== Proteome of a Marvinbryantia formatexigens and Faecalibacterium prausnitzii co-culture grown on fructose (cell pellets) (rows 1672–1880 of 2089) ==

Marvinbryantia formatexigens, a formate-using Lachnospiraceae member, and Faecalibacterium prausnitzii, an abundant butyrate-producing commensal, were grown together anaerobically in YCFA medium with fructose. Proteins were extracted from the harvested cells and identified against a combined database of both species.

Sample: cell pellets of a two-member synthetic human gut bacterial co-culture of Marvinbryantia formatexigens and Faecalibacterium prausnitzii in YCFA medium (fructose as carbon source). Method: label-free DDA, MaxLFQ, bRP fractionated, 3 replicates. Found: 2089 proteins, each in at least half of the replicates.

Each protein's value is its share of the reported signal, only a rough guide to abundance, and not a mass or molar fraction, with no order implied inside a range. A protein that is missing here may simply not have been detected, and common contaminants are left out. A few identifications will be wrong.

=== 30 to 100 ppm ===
id,protein,matched species
CS1A02G274400.1,,
CS5D02G329200.1,,
EET58395.1,response regulator receiver domain protein,Marvinbryantia formatexigens
EET58523.1,phosphoribulokinase/uridine kinase family protein,Marvinbryantia formatexigens
EET58607.1,"ABC transporter, solute-binding protein",Marvinbryantia formatexigens
EET59150.1,hypothetical protein BRYFOR_08864,Marvinbryantia formatexigens
EET59156.1,putative serine O-acetyltransferase,Marvinbryantia formatexigens
EET59308.1,ribonuclease R,Marvinbryantia formatexigens
EET59528.1,putative FeS assembly ATPase SufC,Marvinbryantia formatexigens
EET59554.1,"EDD domain protein, DegV family",Marvinbryantia formatexigens
EET59557.1,hypothetical protein BRYFOR_08413,Marvinbryantia formatexigens
EET59560.1,"acetyltransferase, GNAT family",Marvinbryantia formatexigens
EET59597.1,Sua5/YciO/YrdC/YwlC family protein,Marvinbryantia formatexigens
EET59601.1,cytidine and deoxycytidylate deaminase zinc-binding region,Marvinbryantia formatexigens
EET59754.1,cupin domain protein,Marvinbryantia formatexigens
EET59831.1,divergent AAA domain protein,Marvinbryantia formatexigens
EET59852.1,hypothetical protein BRYFOR_08226,Marvinbryantia formatexigens
EET60374.1,putative repressor LexA,Marvinbryantia formatexigens
EET60548.1,hypothetical protein BRYFOR_07365,Marvinbryantia formatexigens
EET60591.1,hypothetical protein BRYFOR_07409,Marvinbryantia formatexigens
EET60698.1,"acetyltransferase, GNAT family",Marvinbryantia formatexigens
EET60955.1,cysteine synthase A,Marvinbryantia formatexigens
EET60976.1,homocysteine S-methyltransferase,Marvinbryantia formatexigens
EET61027.1,magnesium transporter,Marvinbryantia formatexigens
EET61114.1,S1 RNA binding domain protein,Marvinbryantia formatexigens
EET61395.1,ferritin-like protein,Marvinbryantia formatexigens
EET61522.1,magnesium transporter,Marvinbryantia formatexigens
EET61579.1,"penicillin-binding protein, transpeptidase domain protein",Marvinbryantia formatexigens
EET61692.1,ribonuclease HII,Marvinbryantia formatexigens
EET61711.1,"putative ACR, COG1399",Marvinbryantia formatexigens
EET61771.1,"DNA-directed RNA polymerase, omega subunit",Marvinbryantia formatexigens
EET61938.1,RelA/SpoT family protein,Marvinbryantia formatexigens
EET62012.1,hypothetical protein BRYFOR_06206,Marvinbryantia formatexigens
EET62205.1,"ABC transporter, permease protein",Marvinbryantia formatexigens
EET62347.1,hydroxymethylbilane synthase,Marvinbryantia formatexigens
EET62667.1,RNA polymerase factor sigma-70,Marvinbryantia formatexigens
EET62793.1,sugar-binding domain protein,Marvinbryantia formatexigens
WP_005928434.1,shikimate kinase,Faecalibacterium prausnitzii
WP_005929053.1,YfcE family phosphodiesterase,Faecalibacterium prausnitzii
WP_005929161.1,tRNA uridine-5-carboxymethylaminomethyl(34) synthesis GTPase MnmE,Faecalibacterium prausnitzii
WP_005929282.1,serine O-acetyltransferase,Faecalibacterium prausnitzii
WP_005929368.1,recombinase family protein,Faecalibacterium prausnitzii
WP_005929841.1,BREX-1 system phosphatase PglZ type A,Faecalibacterium prausnitzii
WP_005930583.1,DUF4300 family protein,Faecalibacterium prausnitzii
WP_005930935.1,excinuclease ABC subunit UvrB,Faecalibacterium prausnitzii
WP_005931854.1,replicative DNA helicase,Faecalibacterium prausnitzii
WP_005932373.1,DUF975 family protein,Faecalibacterium prausnitzii
WP_005932640.1,sugar phosphate isomerase/epimerase,Faecalibacterium prausnitzii
WP_005933418.1,TIGR00159 family protein,Faecalibacterium prausnitzii
WP_005934047.1,redox-active protein,Faecalibacterium prausnitzii
WP_005934351.1,ribonuclease HII,Faecalibacterium prausnitzii
WP_005934391.1,endonuclease III,Faecalibacterium prausnitzii
WP_005934432.1,ROK family protein,Faecalibacterium prausnitzii
WP_005934680.1,hypothetical protein,Faecalibacterium prausnitzii
WP_005934683.1,helix-turn-helix domain-containing protein,Faecalibacterium prausnitzii
WP_005934745.1,helix-turn-helix transcriptional regulator,Faecalibacterium prausnitzii
WP_005934775.1,DUF1273 family protein,Faecalibacterium prausnitzii
WP_005934943.1,sugar ABC transporter permease,Faecalibacterium prausnitzii
WP_005935153.1,RnfABCDGE type electron transport complex subunit A,Faecalibacterium prausnitzii
WP_005935238.1,ATP-binding cassette domain-containing protein,Faecalibacterium prausnitzii
WP_035393171.1,chorismate mutase,Faecalibacterium prausnitzii
WP_035393213.1,hypothetical protein,Faecalibacterium prausnitzii
WP_035393658.1,RluA family pseudouridine synthase,Faecalibacterium prausnitzii
WP_035394030.1,glycosyltransferase family 4 protein,Faecalibacterium prausnitzii
WP_035394116.1,tRNA (cytidine(34)-2'-O)-methyltransferase,Faecalibacterium prausnitzii
WP_035394383.1,protein BmrU,Faecalibacterium prausnitzii
WP_035394516.1,polysaccharide biosynthesis protein,Faecalibacterium prausnitzii
WP_035395023.1,ABC transporter ATP-binding protein,Faecalibacterium prausnitzii
WP_099357177.1,ABC transporter ATP-binding protein,Faecalibacterium prausnitzii
WP_099357276.1,gluconolactonase,Faecalibacterium prausnitzii
WP_099357296.1,FtsX-like permease family protein,Faecalibacterium prausnitzii
WP_099357326.1,UvrD-helicase domain-containing protein,Faecalibacterium prausnitzii

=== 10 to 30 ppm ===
gene or accession,protein name,matched species
CS3A02G305400.1,,
CS3A02G517100.1.cds1,,
CS3D02G053400.1,,
CS3D02G167800.1,,
CS4A02G418200.1,,
CS4B02G328100.1.cds1,,
CS5A02G285600.1,,
CS5D02G019800.1,,
CS7B02G350400.1,,
EET58196.1,"sodium pump decarboxylase, gamma subunit",Marvinbryantia formatexigens
EET58267.1,histidinol-phosphate transaminase,Marvinbryantia formatexigens
EET58269.1,hypothetical protein BRYFOR_09790,Marvinbryantia formatexigens
EET58295.1,aspartate--tRNA ligase,Marvinbryantia formatexigens
EET58297.1,"aspartyl/glutamyl-tRNA(Asn/Gln) amidotransferase, A subunit",Marvinbryantia formatexigens
EET58437.1,radical SAM domain protein,Marvinbryantia formatexigens
EET58455.1,imidazoleglycerol-phosphate dehydratase,Marvinbryantia formatexigens
EET58622.1,"putative DNA gyrase, A subunit",Marvinbryantia formatexigens
EET58626.1,hypothetical protein BRYFOR_09462,Marvinbryantia formatexigens
EET58642.1,ParB-like protein,Marvinbryantia formatexigens
EET58893.1,tRNA uridine 5-carboxymethylaminomethyl modification enzyme GidA,Marvinbryantia formatexigens
EET58946.1,hypothetical protein BRYFOR_09052,Marvinbryantia formatexigens
EET59006.1,putative hydrolase,Marvinbryantia formatexigens
EET59148.1,glycosyl hydrolase family 3 N-terminal domain protein,Marvinbryantia formatexigens
EET59185.1,FCD domain protein,Marvinbryantia formatexigens
EET59499.1,"hydrolase, P-loop family",Marvinbryantia formatexigens
EET59642.1,beta-galactosidase trimerization domain protein,Marvinbryantia formatexigens
EET59691.1,undecaprenyldiphospho-muramoylpentapeptide beta-N-acetylglucosaminyltransferase,Marvinbryantia formatexigens
EET59723.1,"transcriptional regulator, LacI family",Marvinbryantia formatexigens
EET59848.1,diaminopimelate epimerase,Marvinbryantia formatexigens
EET59955.1,methyltransferase domain protein,Marvinbryantia formatexigens
EET60088.1,hypothetical protein BRYFOR_07939,Marvinbryantia formatexigens
EET60100.1,hypothetical protein BRYFOR_07951,Marvinbryantia formatexigens
EET60138.1,bacterial membrane protein YfhO,Marvinbryantia formatexigens
EET60139.1,UDP-N-acetylmuramate dehydrogenase,Marvinbryantia formatexigens
EET60252.1,"transcriptional regulator, LuxR family",Marvinbryantia formatexigens
EET60304.1,23S rRNA (uracil-5-)-methyltransferase RumA,Marvinbryantia formatexigens
EET60490.1,"glycosyltransferase, group 2 family protein",Marvinbryantia formatexigens
EET60631.1,"non-canonical purine NTP pyrophosphatase, RdgB/HAM1 family",Marvinbryantia formatexigens
EET60908.1,ATP-dependent metallopeptidase HflB,Marvinbryantia formatexigens
EET60958.1,hypothetical protein BRYFOR_07024,Marvinbryantia formatexigens
EET61022.1,putative glycogen debranching enzyme GlgX,Marvinbryantia formatexigens
EET61039.1,hypothetical protein BRYFOR_07107,Marvinbryantia formatexigens
EET61043.1,"penicillin-binding protein, transpeptidase domain protein",Marvinbryantia formatexigens
EET61113.1,Acyl-ACP thioesterase,Marvinbryantia formatexigens
EET61120.1,"putative RNA methyltransferase, TrmH family, group 3",Marvinbryantia formatexigens
EET61190.1,hypothetical protein BRYFOR_06835,Marvinbryantia formatexigens
EET61544.1,repressor LexA,Marvinbryantia formatexigens
EET61570.1,"pyridoxal phosphate enzyme, YggS family",Marvinbryantia formatexigens
EET61577.1,septum site-determining protein MinD,Marvinbryantia formatexigens
EET61616.1,CBS domain protein,Marvinbryantia formatexigens
EET61668.1,formate--tetrahydrofolate ligase,Marvinbryantia formatexigens
EET61681.1,"ABC transporter, ATP-binding protein",Marvinbryantia formatexigens
EET61701.1,signal recognition particle protein,Marvinbryantia formatexigens
EET61757.1,chorismate synthase,Marvinbryantia formatexigens
EET61769.1,ribosomal protein S12 methylthiotransferase RimO,Marvinbryantia formatexigens
EET61780.1,shikimate dehydrogenase,Marvinbryantia formatexigens
EET61825.1,amidophosphoribosyltransferase,Marvinbryantia formatexigens
EET61864.1,hypothetical protein BRYFOR_06056,Marvinbryantia formatexigens
EET61867.1,hypothetical protein BRYFOR_06059,Marvinbryantia formatexigens
EET62011.1,hypothetical protein BRYFOR_06205,Marvinbryantia formatexigens
EET62240.1,ATPase family associated with various cellular activities (AAA),Marvinbryantia formatexigens
EET62261.1,"glycosyl hydrolase, family 88",Marvinbryantia formatexigens
EET62330.1,hypothetical protein BRYFOR_05363,Marvinbryantia formatexigens
EET62342.1,putative adenosylcobyric acid synthase (glutamine-hydrolyzing),Marvinbryantia formatexigens
EET62461.1,hypothetical protein BRYFOR_05496,Marvinbryantia formatexigens
EET62474.1,hypothetical protein BRYFOR_05509,Marvinbryantia formatexigens
EET62522.1,"imidazole glycerol phosphate synthase, glutamine amidotransferase subunit",Marvinbryantia formatexigens
EET62573.1,ferrous iron transport protein B,Marvinbryantia formatexigens
EET62574.1,hypothetical protein BRYFOR_05609,Marvinbryantia formatexigens
EET62622.1,"ABC transporter, permease protein",Marvinbryantia formatexigens
EET62631.1,"transcriptional regulator, LacI family",Marvinbryantia formatexigens
EET62842.1,putative N-acetylneuraminate lyase,Marvinbryantia formatexigens
WP_005928412.1,type I pullulanase,Faecalibacterium prausnitzii
WP_005928422.1,prephenate dehydrogenase,Faecalibacterium prausnitzii
WP_005928426.1,3-phosphoshikimate 1-carboxyvinyltransferase,Faecalibacterium prausnitzii
WP_005928711.1,phosphoenolpyruvate--protein phosphotransferase,Faecalibacterium prausnitzii
WP_005928732.1,cadmium-translocating P-type ATPase,Faecalibacterium prausnitzii
WP_005928757.1,MarR family transcriptional regulator,Faecalibacterium prausnitzii
WP_005929216.1,hypothetical protein,Faecalibacterium prausnitzii
WP_005929228.1,LysR family transcriptional regulator,Faecalibacterium prausnitzii
WP_005929305.1,1-acyl-sn-glycerol-3-phosphate acyltransferase,Faecalibacterium prausnitzii
WP_005929370.1,type II toxin-antitoxin system RelE/ParE family toxin,Faecalibacterium prausnitzii
WP_005930064.1,PASTA domain-containing protein,Faecalibacterium prausnitzii
WP_005930084.1,glycoside hydrolase family 2,Faecalibacterium prausnitzii
WP_005930520.1,TIGR00730 family Rossman fold protein,Faecalibacterium prausnitzii
WP_005930570.1,DNA primase,Faecalibacterium prausnitzii
WP_005930573.1,deoxyguanosinetriphosphate triphosphohydrolase,Faecalibacterium prausnitzii
WP_005930949.1,PAS domain-containing protein,Faecalibacterium prausnitzii
WP_005930953.1,DNA recombination protein RmuC,Faecalibacterium prausnitzii
WP_005931493.1,hypothetical protein,Faecalibacterium prausnitzii
WP_005931898.1,"GTP 3',8-cyclase MoaA",Faecalibacterium prausnitzii
WP_005931941.1,ABC transporter ATP-binding protein,Faecalibacterium prausnitzii
WP_005932119.1,hypothetical protein,Faecalibacterium prausnitzii
WP_005932346.1,septum formation inhibitor Maf,Faecalibacterium prausnitzii
WP_005932843.1,HAD family phosphatase,Faecalibacterium prausnitzii
WP_005932887.1,HD domain-containing protein,Faecalibacterium prausnitzii
WP_005933132.1,bifunctional oligoribonuclease/PAP phosphatase NrnA,Faecalibacterium prausnitzii
WP_005933136.1,riboflavin biosynthesis protein RibF,Faecalibacterium prausnitzii
WP_005933375.1,hypothetical protein,Faecalibacterium prausnitzii
WP_005933507.1,cation:proton antiporter,Faecalibacterium prausnitzii
WP_005934317.1,UDP-N-acetylmuramate dehydrogenase,Faecalibacterium prausnitzii
WP_005934430.1,YhcH/YjgK/YiaL family protein,Faecalibacterium prausnitzii
WP_005934508.1,NAD(P)-dependent oxidoreductase,Faecalibacterium prausnitzii
WP_005934515.1,hypothetical protein,Faecalibacterium prausnitzii
WP_005934524.1,Rrf2 family transcriptional regulator,Faecalibacterium prausnitzii
WP_005934566.1,hypothetical protein,Faecalibacterium prausnitzii
WP_005934652.1,GNAT family N-acetyltransferase,Faecalibacterium prausnitzii
WP_005934672.1,aminoacetone oxidase family FAD-binding enzyme,Faecalibacterium prausnitzii
WP_005934691.1,methyltransferase domain-containing protein,Faecalibacterium prausnitzii
WP_005934867.1,Holliday junction branch migration protein RuvA,Faecalibacterium prausnitzii
WP_005934877.1,LysR family transcriptional regulator,Faecalibacterium prausnitzii
WP_005934882.1,CDP-diacylglycerol--glycerol-3-phosphate 3-phosphatidyltransferase,Faecalibacterium prausnitzii
WP_005934961.1,glycosyltransferase,Faecalibacterium prausnitzii
WP_005935026.1,FtsX-like permease family protein,Faecalibacterium prausnitzii
WP_005935129.1,D-alanyl-D-alanine carboxypeptidase,Faecalibacterium prausnitzii
WP_005935632.1,hypothetical protein,Faecalibacterium prausnitzii
WP_005935702.1,alpha-galactosidase,Faecalibacterium prausnitzii
WP_005936070.1,SAM-dependent DNA methyltransferase,Faecalibacterium prausnitzii
WP_005936586.1,hypothetical protein,Faecalibacterium prausnitzii
WP_035393287.1,exodeoxyribonuclease III,Faecalibacterium prausnitzii
WP_035393594.1,transcriptional regulator,Faecalibacterium prausnitzii
WP_035393721.1,DNA cytosine methyltransferase,Faecalibacterium prausnitzii
WP_035393724.1,DNA translocase FtsK,Faecalibacterium prausnitzii
WP_035393752.1,ketopantoate reductase family protein,Faecalibacterium prausnitzii
WP_035393769.1,MoxR family ATPase,Faecalibacterium prausnitzii
WP_035394076.1,acyl-ACP thioesterase,Faecalibacterium prausnitzii
WP_035394632.1,sodium-dependent transporter,Faecalibacterium prausnitzii
WP_035394859.1,carbohydrate ABC transporter substrate-binding protein,Faecalibacterium prausnitzii
WP_082210776.1,alpha/beta hydrolase,Faecalibacterium prausnitzii
WP_082210778.1,GGDEF domain-containing protein,Faecalibacterium prausnitzii
WP_099357172.1,hypothetical protein,Faecalibacterium prausnitzii
WP_099357222.1,MazG family protein,Faecalibacterium prausnitzii
WP_099357237.1,chromosome segregation protein SMC,Faecalibacterium prausnitzii
WP_099357271.1,restriction endonuclease subunit S,Faecalibacterium prausnitzii
WP_099357298.1,DUF1934 domain-containing protein,Faecalibacterium prausnitzii
WP_099357315.1,signaling protein consisting of a modified GGDEF domain and a DHH domain protein,Faecalibacterium prausnitzii
WP_117533470.1,XRE family transcriptional regulator,Faecalibacterium prausnitzii